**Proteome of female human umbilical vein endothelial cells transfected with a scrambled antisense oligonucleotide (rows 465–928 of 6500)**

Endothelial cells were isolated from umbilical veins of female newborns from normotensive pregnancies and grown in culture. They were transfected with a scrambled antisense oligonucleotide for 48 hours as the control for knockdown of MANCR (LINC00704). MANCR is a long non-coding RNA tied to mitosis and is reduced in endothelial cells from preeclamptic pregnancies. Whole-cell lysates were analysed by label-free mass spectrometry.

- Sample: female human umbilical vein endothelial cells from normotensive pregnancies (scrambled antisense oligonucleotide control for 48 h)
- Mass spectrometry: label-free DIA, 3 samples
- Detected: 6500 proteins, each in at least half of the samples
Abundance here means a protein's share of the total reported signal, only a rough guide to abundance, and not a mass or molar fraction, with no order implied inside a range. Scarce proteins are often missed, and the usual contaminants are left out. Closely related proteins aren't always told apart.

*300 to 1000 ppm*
Symbol	Accession	Protein
ABI3	Q9P2A4	ABI gene family member 3
ACOT7	O00154	Cytosolic acyl coenzyme A thioester hydrolase
ANP32B	Q92688	Acidic leucine-rich nuclear phosphoprotein 32 family member B
APMAP	Q9HDC9	Adipocyte plasma membrane-associated protein
ARPC2	O15144	Actin-related protein 2/3 complex subunit 2
ARPC5L	Q9BPX5	Actin-related protein 2/3 complex subunit 5-like protein
ATIC	P31939	Bifunctional purine biosynthesis protein ATIC
ATP6AP1	Q15904	V-type proton ATPase subunit S1
BSG	P35613	Basigin
CAD	P27708	Multifunctional protein CAD
CAND1	Q86VP6	Cullin-associated NEDD8-dissociated protein 1
CDC37	Q16543	Hsp90 co-chaperone Cdc37
CTNNA1	P35221	Catenin alpha-1
CTSD	P07339	Cathepsin D
CUL4B	Q13620	Cullin-4B
DBN1	Q16643	Drebrin
DDX1	Q92499	ATP-dependent RNA helicase DDX1
DDX10	Q13206	Probable ATP-dependent RNA helicase DDX10
EHD4	Q9H223	EH domain-containing protein 4
EIF3D	O15371	Eukaryotic translation initiation factor 3 subunit D
ENO2	P09104	Gamma-enolase
ETF1	P62495	Eukaryotic peptide chain release factor subunit 1
GBE1	Q04446	1,4-alpha-glucan-branching enzyme
GLB1	P16278	Beta-galactosidase
GSTO1	P78417	Glutathione S-transferase omega-1
H2AC21	Q8IUE6	Histone H2A type 2-B
H2AZ1/H2AZ2	P0C0S5	Histone H2A.Z
HDGF	P51858	Hepatoma-derived growth factor
HNRNPR	O43390	Heterogeneous nuclear ribonucleoprotein R
HSPA1L	P34931	Heat shock 70 kDa protein 1-like
ICAM1	P05362	Intercellular adhesion molecule 1
IDH1	O75874	Isocitrate dehydrogenase [NADP] cytoplasmic
IFITM3	Q01628	Interferon-induced transmembrane protein 3
IGF2BP2	Q9Y6M1	Insulin-like growth factor 2 mRNA-binding protein 2
IMPDH2	P12268	Inosine-5'-monophosphate dehydrogenase 2
KARS1	Q15046	Lysine--tRNA ligase
KCTD12	Q96CX2	BTB/POZ domain-containing protein KCTD12
KPNA2	P52292	Importin subunit alpha-1
LARS1	Q9P2J5	Leucine--tRNA ligase, cytoplasmic
LMAN2	Q12907	Vesicular integral-membrane protein VIP36
MAPK1	P28482	Mitogen-activated protein kinase 1
MARCKS	P29966	Myristoylated alanine-rich C-kinase substrate
MTAP	Q13126	S-methyl-5'-thioadenosine phosphorylase
MTHFD1	P11586	C-1-tetrahydrofolate synthase, cytoplasmic
MTHFD1L	Q6UB35	Monofunctional C1-tetrahydrofolate synthase, mitochondrial
NES	P48681	Nestin
NONO	Q15233	Non-POU domain-containing octamer-binding protein
NOSIP	Q9Y314	Nitric oxide synthase-interacting protein
NPM3	O75607	Nucleoplasmin-3
NT5E	P21589	5'-nucleotidase
OLA1	Q9NTK5	Obg-like ATPase 1
PEBP1	P30086	Phosphatidylethanolamine-binding protein 1
PHB2	Q99623	Prohibitin-2
PLIN3	O60664	Perilipin-3
PPA1	Q15181	Inorganic pyrophosphatase
PPA2	Q9H2U2	Inorganic pyrophosphatase 2, mitochondrial
PPM1F	P49593	Protein phosphatase 1F
PREP	P48147	Prolyl endopeptidase
PSMA6	P60900	Proteasome subunit alpha type-6
PSMA7	O14818	Proteasome subunit alpha type-7
PSMC1	P62191	26S proteasome regulatory subunit 4
PSMC3	P17980	26S proteasome regulatory subunit 6A
PSMD12	O00232	26S proteasome non-ATPase regulatory subunit 12
PSMD13	Q9UNM6	26S proteasome non-ATPase regulatory subunit 13
RAB14	P61106	Ras-related protein Rab-14
RANBP1	P43487	Ran-specific GTPase-activating protein
RBM3	P98179	RNA-binding protein 3
RBM8A	Q9Y5S9	RNA-binding protein 8A
RPL37A	P61513	Large ribosomal subunit protein eL43
RPL38	P63173	Large ribosomal subunit protein eL38
RPS28	P62857	Small ribosomal subunit protein eS28
RSL1D1	O76021	Ribosomal L1 domain-containing protein 1
RUVBL2	Q9Y230	RuvB-like 2
SCARB2	Q14108	Lysosome membrane protein 2
SEC23A	Q15436	Protein transport protein Sec23A
SEPTIN7	Q16181	Septin-7
SERPINB6	P35237	Serpin B6
SHMT2	P34897	Serine hydroxymethyltransferase, mitochondrial
SND1	Q7KZF4	Staphylococcal nuclease domain-containing protein 1
SNRPD2	P62316	Small nuclear ribonucleoprotein Sm D2
SRSF2	Q01130	Serine/arginine-rich splicing factor 2
SRSF7	Q16629	Serine/arginine-rich splicing factor 7
SYNCRIP	O60506	Heterogeneous nuclear ribonucleoprotein Q
TARDBP	Q13148	TAR DNA-binding protein 43
TCOF1	Q13428	Treacle protein
TRAPPC11	Q7Z392	Trafficking protein particle complex subunit 11
TSR1	Q2NL82	Pre-rRNA-processing protein TSR1 homolog
UBE2L3	P68036	Ubiquitin-conjugating enzyme E2 L3
UBE2V1	Q13404	Ubiquitin-conjugating enzyme E2 variant 1
USP14	P54578	Ubiquitin carboxyl-terminal hydrolase 14
USP7	Q93009	Ubiquitin carboxyl-terminal hydrolase 7
VPS11	Q9H270	Vacuolar protein sorting-associated protein 11 homolog
VPS53	Q5VIR6	Vacuolar protein sorting-associated protein 53 homolog
VTA1	Q9NP79	Vacuolar protein sorting-associated protein VTA1 homolog
WDR36	Q8NI36	WD repeat-containing protein 36
YARS1	P54577	Tyrosine--tRNA ligase, cytoplasmic
YBX1	P67809	Y-box-binding protein 1

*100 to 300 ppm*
Gene	Protein id	Description
AARS1	P49588	Alanine--tRNA ligase, cytoplasmic
ABCB7	O75027	Iron-sulfur clusters transporter ABCB7, mitochondrial
ABCE1	P61221	ATP-binding cassette sub-family E member 1
ACADM	P11310	Medium-chain specific acyl-CoA dehydrogenase, mitochondrial
ACADVL	P49748	Very long-chain specific acyl-CoA dehydrogenase, mitochondrial
ACO2	Q99798	Aconitate hydratase, mitochondrial
ADSS2	P30520	Adenylosuccinate synthetase isozyme 2
AGK	Q53H12	Acylglycerol kinase, mitochondrial
AHCY	P23526	Adenosylhomocysteinase
AHSA1	O95433	Activator of 90 kDa heat shock protein ATPase homolog 1
AIMP2	Q13155	Aminoacyl tRNA synthase complex-interacting multifunctional protein 2
AK1	P00568	Adenylate kinase isoenzyme 1
AK2	P54819	Adenylate kinase 2, mitochondrial
AK3	Q9UIJ7	GTP:AMP phosphotransferase AK3, mitochondrial
AKR1B1	P15121	Aldo-keto reductase family 1 member B1
ALDH1A1	P00352	Aldehyde dehydrogenase 1A1
ALDH2	P05091	Aldehyde dehydrogenase, mitochondrial
ANKFY1	Q9P2R3	Rabankyrin-5
ANO6	Q4KMQ2	Anoctamin-6
ANP32A	P39687	Acidic leucine-rich nuclear phosphoprotein 32 family member A
ANXA3	P12429	Annexin A3
ANXA4	P09525	Annexin A4
ANXA7	P20073	Annexin A7
AP1M1	Q9BXS5	AP-1 complex subunit mu-1
AP2A1	O95782	AP-2 complex subunit alpha-1
AP2B1	P63010	AP-2 complex subunit beta
AP2S1	P53680	AP-2 complex subunit sigma
APEX1	P27695	DNA repair nuclease/redox regulator APEX1
ARCN1	P48444	Coatomer subunit delta
ARF4	P18085	ADP-ribosylation factor 4
ARHGAP35	Q9NRY4	Rho GTPase-activating protein 35
ARPC1A	Q92747	Actin-related protein 2/3 complex subunit 1A
ATP1A1	P05023	Sodium/potassium-transporting ATPase subunit alpha-1
ATP5F1C	P36542	ATP synthase F(1) complex subunit gamma, mitochondrial
ATP5PD	O75947	ATP synthase peripheral stalk subunit d, mitochondrial
ATP5PO	P48047	ATP synthase peripheral stalk subunit OSCP, mitochondrial
ATP6V1A	P38606	V-type proton ATPase catalytic subunit A
ATP6V1B2	P21281	V-type proton ATPase subunit B, brain isoform
BAX	Q07812	Apoptosis regulator BAX
BCAP31	P51572	B-cell receptor-associated protein 31
BCCIP	Q9P287	BRCA2 and CDKN1A-interacting protein
BCR	P11274	Breakpoint cluster region protein
BPHL	Q86WA6	Serine hydrolase BPHL
BRIX1	Q8TDN6	Ribosome biogenesis protein BRX1 homolog
BZW2	Q9Y6E2	eIF5-mimic protein 1
CACYBP	Q9HB71	Calcyclin-binding protein
CALU	O43852	Calumenin
CAPN1	P07384	Calpain-1 catalytic subunit
CAPRIN1	Q14444	Caprin-1
CAPZB	P47756	F-actin-capping protein subunit beta
CARHSP1	Q9Y2V2	Calcium-regulated heat-stable protein 1
CASP4	P49662	Caspase-4
CAT	P04040	Catalase
CBR1	P16152	Carbonyl reductase [NADPH] 1
CCAR2	Q8N163	Cell cycle and apoptosis regulator protein 2
CDK7	P50613	Cyclin-dependent kinase 7
CFI	P05156	Complement factor I
CHMP4B	Q9H444	Charged multivesicular body protein 4b
CIAO2B	Q9Y3D0	Cytosolic iron-sulfur assembly component 2B
CMPK1	P30085	UMP-CMP kinase
CNDP2	Q96KP4	Cytosolic non-specific dipeptidase
CNN3	Q15417	Calponin-3
COMT	P21964	Catechol O-methyltransferase
COPE	O14579	Coatomer subunit epsilon
COPS2	P61201	COP9 signalosome complex subunit 2
CPNE1	Q99829	Copine-1
CSDE1	O75534	Cold shock domain-containing protein E1
CSE1L	P55060	Exportin-2
CSNK2B	P67870	Casein kinase II subunit beta
CSTB	P04080	Cystatin-B
CTNNB1	P35222	Catenin beta-1
CTNND1	O60716	Catenin delta-1
CTPS1	P17812	CTP synthase 1
CYFIP2	Q96F07	Cytoplasmic FMR1-interacting protein 2
DARS1	P14868	Aspartate--tRNA ligase, cytoplasmic
DAZAP1	Q96EP5	DAZ-associated protein 1
DCTN2	Q13561	Dynactin subunit 2
DDB1	Q16531	DNA damage-binding protein 1
DDX17	Q92841	Probable ATP-dependent RNA helicase DDX17
DECR1	Q16698	2,4-dienoyl-CoA reductase [(3E)-enoyl-CoA-producing], mitochondrial
DHX30	Q7L2E3	ATP-dependent RNA helicase DHX30
DIAPH1	O60610	Protein diaphanous homolog 1
DLAT	P10515	Dihydrolipoyllysine-residue acetyltransferase component of pyruvate dehydrogenase complex, mitochondrial
DLST	P36957	Dihydrolipoyllysine-residue succinyltransferase component of 2-oxoglutarate dehydrogenase complex, mitochondrial
DNAJC8	O75937	DnaJ homolog subfamily C member 8
DNM2	P50570	Dynamin-2
DPYSL2	Q16555	Dihydropyrimidinase-related protein 2
DPYSL3	Q14195	Dihydropyrimidinase-related protein 3
DYNLL1	P63167	Dynein light chain 1, cytoplasmic
DYNLRB1	Q9NP97	Dynein light chain roadblock-type 1
DYSF	O75923	Dysferlin
ECHS1	P30084	Enoyl-CoA hydratase, mitochondrial
EFTUD2	Q15029	116 kDa U5 small nuclear ribonucleoprotein component
EHD2	Q9NZN4	EH domain-containing protein 2
EIF1AX	P47813	Eukaryotic translation initiation factor 1A, X-chromosomal
EIF2AK2	P19525	Interferon-induced, double-stranded RNA-activated protein kinase
EIF3B	P55884	Eukaryotic translation initiation factor 3 subunit B
EIF3C	Q99613	Eukaryotic translation initiation factor 3 subunit C
EIF3E	P60228	Eukaryotic translation initiation factor 3 subunit E
EIF3F	O00303	Eukaryotic translation initiation factor 3 subunit F
EIF3G	O75821	Eukaryotic translation initiation factor 3 subunit G
EIF3H	O15372	Eukaryotic translation initiation factor 3 subunit H
EIF3I	Q13347	Eukaryotic translation initiation factor 3 subunit I
EIF3M	Q7L2H7	Eukaryotic translation initiation factor 3 subunit M
EIF4A2	Q14240	Eukaryotic initiation factor 4A-II
EIF4A3	P38919	Eukaryotic initiation factor 4A-III
EIF4E	P06730	Eukaryotic translation initiation factor 4E
EIF4G1	Q04637	Eukaryotic translation initiation factor 4 gamma 1
EIF5	P55010	Eukaryotic translation initiation factor 5
EIF5B	O60841	Eukaryotic translation initiation factor 5B
EIF6	P56537	Eukaryotic translation initiation factor 6
ELAVL1	Q15717	ELAV-like protein 1
ELOB	Q15370	Elongin-B
EPRS1	P07814	Bifunctional glutamate/proline--tRNA ligase
ERAP1	Q9NZ08	Endoplasmic reticulum aminopeptidase 1
ETFA	P13804	Electron transfer flavoprotein subunit alpha, mitochondrial
EXOC6	Q8TAG9	Exocyst complex component 6
EZR	P15311	Ezrin
F11R	Q9Y624	Junctional adhesion molecule A
FBL	P22087	rRNA 2'-O-methyltransferase fibrillarin
FERMT2	Q96AC1	Fermitin family homolog 2
FKBP4	Q02790	Peptidyl-prolyl cis-trans isomerase FKBP4
FLOT2	Q14254	Flotillin-2
FN1	P02751	Fibronectin
FUBP1	Q96AE4	Far upstream element-binding protein 1
FUBP3	Q96I24	Far upstream element-binding protein 3
GAA	P10253	Lysosomal alpha-glucosidase
GCN1	Q92616	Stalled ribosome sensor GCN1
GID8	Q9NWU2	Glucose-induced degradation protein 8 homolog
GIMAP4	Q9NUV9	GTPase IMAP family member 4
GLOD4	Q9HC38	Glyoxalase domain-containing protein 4
GLS	O94925	Glutaminase kidney isoform, mitochondrial
GLUD1	P00367	Glutamate dehydrogenase 1, mitochondrial
GNB2	P62879	Guanine nucleotide-binding protein G(I)/G(S)/G(T) subunit beta-2
GNPDA1	P46926	Glucosamine-6-phosphate deaminase 1
GNS	P15586	N-acetylglucosamine-6-sulfatase
GSN	P06396	Gelsolin
GSPT1	P15170	Eukaryotic peptide chain release factor GTP-binding subunit ERF3A
GSPT2	Q8IYD1	Eukaryotic peptide chain release factor GTP-binding subunit ERF3B
HACD3	Q9P035	Very-long-chain (3R)-3-hydroxyacyl-CoA dehydratase 3
HADHB	P55084	Trifunctional enzyme subunit beta, mitochondrial
HARS1	P12081	Histidine--tRNA ligase, cytoplasmic
HDAC2	Q92769	Histone deacetylase 2
HDLBP	Q00341	Vigilin
HEBP2	Q9Y5Z4	Heme-binding protein 2
HEXB	P07686	Beta-hexosaminidase subunit beta
HMGB2	P26583	High mobility group protein B2
HMOX1	P09601	Heme oxygenase 1
HNRNPA0	Q13151	Heterogeneous nuclear ribonucleoprotein A0
HNRNPDL	O14979	Heterogeneous nuclear ribonucleoprotein D-like
HNRNPH3	P31942	Heterogeneous nuclear ribonucleoprotein H3
HNRNPUL2	Q1KMD3	Heterogeneous nuclear ribonucleoprotein U-like protein 2
HP1BP3	Q5SSJ5	Heterochromatin protein 1-binding protein 3
HPRT1	P00492	Hypoxanthine-guanine phosphoribosyltransferase
HSD17B10	Q99714	3-hydroxyacyl-CoA dehydrogenase type-2
HSD17B4	P51659	Peroxisomal multifunctional enzyme type 2
HSPA1A/HSPA1B	P0DMV8	Heat shock 70 kDa protein 1A
HSPA4L	O95757	Heat shock 70 kDa protein 4L
HSPA6	P17066	Heat shock 70 kDa protein 6
HUWE1	Q7Z6Z7	E3 ubiquitin-protein ligase HUWE1
IARS1	P41252	Isoleucine--tRNA ligase, cytoplasmic
IDH3A	P50213	Isocitrate dehydrogenase [NAD] subunit alpha, mitochondrial
IFI16	Q16666	Gamma-interferon-inducible protein 16
IFIT1	P09914	Antiviral innate immune response effector IFIT1
IFIT3	O14879	Interferon-induced protein with tetratricopeptide repeats 3
IGF2BP1	Q9NZI8	Insulin-like growth factor 2 mRNA-binding protein 1
IGF2BP3	O00425	Insulin-like growth factor 2 mRNA-binding protein 3
INTS4	Q96HW7	Integrator complex subunit 4
ITGA2	P17301	Integrin alpha-2
ITGAV	P06756	Integrin alpha-V
JPT1	Q9UK76	Jupiter microtubule associated homolog 1
KHSRP	Q92945	Far upstream element-binding protein 2
LAMP1	P11279	Lysosome-associated membrane glycoprotein 1
LASP1	Q14847	LIM and SH3 domain protein 1
LETM1	O95202	Mitochondrial proton/calcium exchanger protein
LGMN	Q99538	Legumain
LPIN1	Q14693	Phosphatidate phosphatase LPIN1
LRSAM1	Q6UWE0	E3 ubiquitin-protein ligase LRSAM1
LTA4H	P09960	Leukotriene A-4 hydrolase
LYPLA1	O75608	Acyl-protein thioesterase 1
MACROH2A1	O75367	Core histone macro-H2A.1
MAP1B	P46821	Microtubule-associated protein 1B
MAPK3	P27361	Mitogen-activated protein kinase 3
MARS1	P56192	Methionine--tRNA ligase, cytoplasmic
MAT2A	P31153	S-adenosylmethionine synthase isoform type-2
MAT2B	Q9NZL9	Methionine adenosyltransferase 2 subunit beta
MMP14	P50281	Matrix metalloproteinase-14
MMRN1	Q13201	Multimerin-1
MRPL12	P52815	Large ribosomal subunit protein bL12m
MRPL37	Q9BZE1	Large ribosomal subunit protein mL37
MRPL9	Q9BYD2	Large ribosomal subunit protein bL9m
MRPS9	P82933	Small ribosomal subunit protein uS9m
MYO6	Q9UM54	Unconventional myosin-VI
NAA15	Q9BXJ9	N-alpha-acetyltransferase 15, NatA auxiliary subunit
NANS	Q9NR45	N-acetylneuraminate-9-phosphate synthase
NAPA	P54920	Alpha-soluble NSF attachment protein
NARS1	O43776	Asparagine--tRNA ligase, cytoplasmic
NHLRC2	Q8NBF2	NHL repeat-containing protein 2
NIBAN2	Q96TA1	Protein Niban 2
NMI	Q13287	N-myc-interactor
NNMT	P40261	Nicotinamide N-methyltransferase
NOL6	Q9H6R4	Nucleolar protein 6
NOMO2	Q5JPE7	BOS complex subunit NOMO2
NOS3	P29474	Nitric oxide synthase 3
NPEPPS	P55786	Puromycin-sensitive aminopeptidase
NQO1	P15559	NAD(P)H dehydrogenase [quinone] 1
NUDC	Q9Y266	Nuclear migration protein nudC
NUDT21	O43809	Cleavage and polyadenylation specificity factor subunit 5
NUP133	Q8WUM0	Nuclear pore complex protein Nup133
NUTF2	P61970	Nuclear transport factor 2
OAS3	Q9Y6K5	2'-5'-oligoadenylate synthase 3
OAT	P04181	Ornithine aminotransferase, mitochondrial
OGDH	Q02218	2-oxoglutarate dehydrogenase complex component E1
OTUB1	Q96FW1	Ubiquitin thioesterase OTUB1
P3H4	Q92791	Endoplasmic reticulum protein SC65
PAPSS2	O95340	Bifunctional 3'-phosphoadenosine 5'-phosphosulfate synthase 2
PBDC1	Q9BVG4	Protein PBDC1
PCMT1	P22061	Protein-L-isoaspartate(D-aspartate) O-methyltransferase
PCNA	P12004	Proliferating cell nuclear antigen
PDCD5	O14737	Programmed cell death protein 5
PDCD6IP	Q8WUM4	Programmed cell death 6-interacting protein
PDLIM1	O00151	PDZ and LIM domain protein 1
PDLIM5	Q96HC4	PDZ and LIM domain protein 5
PEPD	P12955	Xaa-Pro dipeptidase
PFAS	O15067	Phosphoribosylformylglycinamidine synthase
PFDN5	Q99471	Prefoldin subunit 5
PFKL	P17858	ATP-dependent 6-phosphofructokinase, liver type
PGM2	Q96G03	Phosphopentomutase
PGRMC1	O00264	Membrane-associated progesterone receptor component 1
PGRMC2	O15173	Membrane-associated progesterone receptor component 2
PIBF1	Q8WXW3	Progesterone-induced-blocking factor 1
PICALM	Q13492	Phosphatidylinositol-binding clathrin assembly protein
PLOD1	Q02809	Procollagen-lysine,2-oxoglutarate 5-dioxygenase 1
PLOD2	O00469	Procollagen-lysine,2-oxoglutarate 5-dioxygenase 2
PLXND1	Q9Y4D7	Plexin-D1
PODXL	O00592	Podocalyxin
PON2	Q15165	Serum paraoxonase/arylesterase 2
PPP1R14B	Q96C90	Protein phosphatase 1 regulatory subunit 14B
PPP2CB	P62714	Serine/threonine-protein phosphatase 2A catalytic subunit beta isoform
PPP5C	P53041	Serine/threonine-protein phosphatase 5
PRKAR1A	P10644	cAMP-dependent protein kinase type I-alpha regulatory subunit
PRKDC	P78527	DNA-dependent protein kinase catalytic subunit
PRPF19	Q9UMS4	Pre-mRNA-processing factor 19
PSMB1	P20618	Proteasome subunit beta type-1
PSMB3	P49720	Proteasome subunit beta type-3
PSMC2	P35998	26S proteasome regulatory subunit 7
PSMC5	P62195	26S proteasome regulatory subunit 8
PSMD1	Q99460	26S proteasome non-ATPase regulatory subunit 1
PSMD14	O00487	26S proteasome non-ATPase regulatory subunit 14
PSMD3	O43242	26S proteasome non-ATPase regulatory subunit 3
PSMD5	Q16401	26S proteasome non-ATPase regulatory subunit 5
PSMD6	Q15008	26S proteasome non-ATPase regulatory subunit 6
PSMD8	P48556	26S proteasome non-ATPase regulatory subunit 8
PSME3	P61289	Proteasome activator complex subunit 3
PUS7	Q96PZ0	Pseudouridylate synthase 7 homolog
PYGB	P11216	Glycogen phosphorylase, brain form
PYGL	P06737	Glycogen phosphorylase, liver form
QARS1	P47897	Glutamine--tRNA ligase
RAB8A	P61006	Ras-related protein Rab-8A
RAC1	P63000	Ras-related C3 botulinum toxin substrate 1
RAD23B	P54727	UV excision repair protein RAD23 homolog B
RALY	Q9UKM9	RNA-binding protein Raly
RANBP2	P49792	E3 SUMO-protein ligase RanBP2
RBBP7	Q16576	Histone-binding protein RBBP7
RBMX	P38159	RNA-binding motif protein, X chromosome
RDH11	Q8TC12	Retinol dehydrogenase 11
RECQL	P46063	ATP-dependent DNA helicase Q1
RHOC	P08134	Rho-related GTP-binding protein RhoC
RIGI	O95786	Antiviral innate immune response receptor RIG-I
RNF213	Q63HN8	E3 ubiquitin-protein ligase RNF213
RPA3	P35244	Replication protein A 14 kDa subunit
RPL22L1	Q6P5R6	Ribosomal protein eL22-like
RPL36A	P83881	Large ribosomal subunit protein eL42
RPP14	O95059	Ribonuclease P protein subunit p14
RRP1	P56182	Ribosomal RNA processing protein 1 homolog A
RTCB	Q9Y3I0	RNA-splicing ligase RtcB homolog
RTN4	Q9NQC3	Reticulon-4
S100A13	Q99584	Protein S100-A13
S100A16	Q96FQ6	Protein S100-A16
SAMHD1	Q9Y3Z3	Deoxynucleoside triphosphate triphosphohydrolase SAMHD1
SAR1B	Q9Y6B6	Small COPII coat GTPase SAR1B
SARS1	P49591	Serine--tRNA ligase, cytoplasmic
SDCBP	O00560	Syntenin-1
SDHB	P21912	Succinate dehydrogenase [ubiquinone] iron-sulfur subunit, mitochondrial
SEC22B	O75396	Vesicle-trafficking protein SEC22b
SEC24A	O95486	Protein transport protein Sec24A
SEC61G	P60059	Protein transport protein Sec61 subunit gamma
SEH1L	Q96EE3	Nucleoporin SEH1
SELENOT	P62341	Thioredoxin reductase-like selenoprotein T
SEPTIN8	Q92599	Septin-8
SERBP1	Q8NC51	SERPINE1 mRNA-binding protein 1
SERPINB2	P05120	Plasminogen activator inhibitor 2
SF1	Q15637	Splicing factor 1
SF3B2	Q13435	Splicing factor 3B subunit 2
SF3B3	Q15393	Splicing factor 3B subunit 3
SH3BGRL	O75368	Adapter SH3BGRL
SLC1A5	Q15758	Neutral amino acid transporter B(0)
SLC3A2	P08195	Amino acid transporter heavy chain SLC3A2
SNRPF	P62306	Small nuclear ribonucleoprotein F
SNX5	Q9Y5X3	Sorting nexin-5
SP100	P23497	Nuclear autoantigen Sp-100
SPAG7	O75391	Sperm-associated antigen 7
SPARC	P09486	SPARC
SPTLC2	O15270	Serine palmitoyltransferase 2
SQOR	Q9Y6N5	Sulfide:quinone oxidoreductase, mitochondrial
SREK1	Q8WXA9	Splicing regulatory glutamine/lysine-rich protein 1
SRI	P30626	Sorcin
SRM	P19623	Spermidine synthase
SRP9	P49458	Signal recognition particle 9 kDa protein
SRSF10	O75494	Serine/arginine-rich splicing factor 10
SRSF11	Q05519	Serine/arginine-rich splicing factor 11
SSR1	P43307	Translocon-associated protein subunit alpha
SSR4	P51571	Translocon-associated protein subunit delta
ST13	P50502	Hsc70-interacting protein
STAT1	P42224	Signal transducer and activator of transcription 1-alpha/beta
STMN1	P16949	Stathmin
STOM	P27105	Stomatin
STRAP	Q9Y3F4	Serine-threonine kinase receptor-associated protein
SUB1	P53999	Activated RNA polymerase II transcriptional coactivator p15
SUCLG2	Q96I99	Succinate--CoA ligase [GDP-forming] subunit beta, mitochondrial
SURF4	O15260	Surfeit locus protein 4
SYNPO	Q8N3V7	Synaptopodin
SYPL1	Q16563	Synaptophysin-like protein 1
TAF15	Q92804	TATA-binding protein-associated factor 2N
TARS1	P26639	Threonine--tRNA ligase 1, cytoplasmic
TFRC	P02786	Transferrin receptor protein 1
TGFB1I1	O43294	Transforming growth factor beta-1-induced transcript 1 protein
TJP2	Q9UDY2	Tight junction protein 2
TMED10	P49755	Transmembrane emp24 domain-containing protein 10
TMED2	Q15363	Transmembrane emp24 domain-containing protein 2
TMED9	Q9BVK6	Transmembrane emp24 domain-containing protein 9
TMEM33	P57088	Transmembrane protein 33
TMEM43	Q9BTV4	Transmembrane protein 43
TMOD2	Q9NZR1	Tropomodulin-2
TNPO1	Q92973	Transportin-1
TPD52L2	O43399	Tumor protein D54
TPM3	P06753	Tropomyosin alpha-3 chain
TPP1	O14773	Tripeptidyl-peptidase 1
TPP2	P29144	Tripeptidyl-peptidase 2
TRA2B	P62995	Transformer-2 protein homolog beta
TRAP1	Q12931	Heat shock protein 75 kDa, mitochondrial
TRIM25	Q14258	E3 ubiquitin/ISG15 ligase TRIM25
TRIM28	Q13263	Transcription intermediary factor 1-beta
TSC22D1	Q15714	TSC22 domain family protein 1
TTC1	Q99614	Tetratricopeptide repeat protein 1
TTLL12	Q14166	Tubulin--tyrosine ligase-like protein 12
TUBB2A	Q13885	Tubulin beta-2A chain
TWF2	Q6IBS0	Twinfilin-2
TXNDC12	O95881	Thioredoxin domain-containing protein 12
TXNDC17	Q9BRA2	Thioredoxin domain-containing protein 17
TXNL1	O43396	Thioredoxin-like protein 1
U2AF2	P26368	Splicing factor U2AF 65 kDa subunit
UAP1	Q16222	UDP-N-acetylhexosamine pyrophosphorylase
UBA3	Q8TBC4	NEDD8-activating enzyme E1 catalytic subunit
UBE2D3	P61077	Ubiquitin-conjugating enzyme E2 D3
UBE2I	P63279	SUMO-conjugating enzyme UBC9
UBE2L6	O14933	Ubiquitin/ISG15-conjugating enzyme E2 L6
UCHL3	P15374	Ubiquitin carboxyl-terminal hydrolase isozyme L3
UGGT1	Q9NYU2	UDP-glucose:glycoprotein glucosyltransferase 1
USP5	P45974	Ubiquitin carboxyl-terminal hydrolase 5
VAPA	Q9P0L0	Vesicle-associated membrane protein-associated protein A
VARS1	P26640	Valine--tRNA ligase
VBP1	P61758	Prefoldin subunit 3
VPS29	Q9UBQ0	Vacuolar protein sorting-associated protein 29
VPS35	Q96QK1	Vacuolar protein sorting-associated protein 35
XPNPEP1	Q9NQW7	Xaa-Pro aminopeptidase 1
XPO1	O14980	Exportin-1